Glycine max LOC100790481 (Proteasome subunit alpha type)

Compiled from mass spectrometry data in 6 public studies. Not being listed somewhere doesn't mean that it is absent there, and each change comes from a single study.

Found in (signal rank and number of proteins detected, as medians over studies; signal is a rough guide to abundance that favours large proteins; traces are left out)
- radicle: #260 of 3100 (1 study)
- alternative protein food: #370 of 4300 (1 study)
- leaf: #460 of 4500 (2 studies, 320 to 600)
- seed: #1400 of 3500 (1 study)
- root: #2000 of 5500 (1 study)